## Mesocricetus auratus Prkcsh – Glucosidase 2 subunit beta

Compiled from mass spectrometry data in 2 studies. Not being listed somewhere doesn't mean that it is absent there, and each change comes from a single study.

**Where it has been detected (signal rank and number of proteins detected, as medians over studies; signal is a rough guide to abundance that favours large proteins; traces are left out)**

BHK-21 cells — rank 240 of 7000 (1 study)
inferior colliculus — rank 1600 of 5000 (1 study)

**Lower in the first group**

hamster BHK-21 fibroblast cells | 4 °C cold exposure vs 37 °C | 1.3× (n=4)